katA, Vegetative catalase in Bacillus subtilis [P26901]

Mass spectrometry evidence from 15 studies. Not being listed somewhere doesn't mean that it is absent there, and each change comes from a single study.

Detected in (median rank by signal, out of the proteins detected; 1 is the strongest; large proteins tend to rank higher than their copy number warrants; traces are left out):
- pellicle biofilm — #110 of 2500 (1 study)
- cultured cells — #240 of 1600 (9 studies, middle half 40 to 350)
- spores — #410 of 1500 (2 studies, 96 to 730)
- spores and germinating cells — #680 of 1500 (1 study)

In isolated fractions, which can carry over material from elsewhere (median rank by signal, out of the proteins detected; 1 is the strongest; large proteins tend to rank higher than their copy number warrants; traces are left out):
- cultured cells, cytosol — #2 of 800 (1 study)

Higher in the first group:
- 1 mM diamide for 1 h vs untreated control — cytosolic proteins of Bacillus subtilis 168 trp+ grown in Belitsky minimal medium — 4.1x (n=3)
- 3% ethanol (60 min) vs untreated — Bacillus subtilis PY79 wild-type cells — 9.6x (n=3)
- 3% ethanol (60 min) vs untreated, in stressosome deletion strain — Bacillus subtilis PY79 cells with clean deletion of rsbRA-rsbS and all other stressosome components — 7.1x (n=3)
- 3% ethanol (60 min) vs untreated, in rsbRA/rsbS stop-codon strain — Bacillus subtilis PY79 cells with stop codons in rsbRA and rsbS and deletion of other stressosome components — 7.1x (n=3)
- transition phase vs late exponential phase, wild type — Bacillus subtilis 168 cells grown in LB — 2.3x (n=4)
- transition phase vs late exponential phase, (p)ppGpp0 ymcA double mutant — Bacillus subtilis 168 cells grown in LB — 2.1x (n=4)
- 20 h vs 8 h of biofilm growth — pellicle biofilm of Bacillus subtilis NCIB 3610 — 3x (n=3)
- 32 h vs 8 h of biofilm growth — pellicle biofilm of Bacillus subtilis NCIB 3610 — 3.1x (n=3)

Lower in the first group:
- 30 min at 54 °C vs before heat shock, wild type — Bacillus subtilis cultures grown in LB medium at 37 °C — 3.6x (n=3)
- 60 min at 54 °C vs before heat shock, wild type — Bacillus subtilis cultures grown in LB medium at 37 °C — 5.8x (n=3)
- 60 min at 54 °C vs before heat shock, ymcA deletion — Bacillus subtilis cultures grown in LB medium at 37 °C — 2.5x (n=3)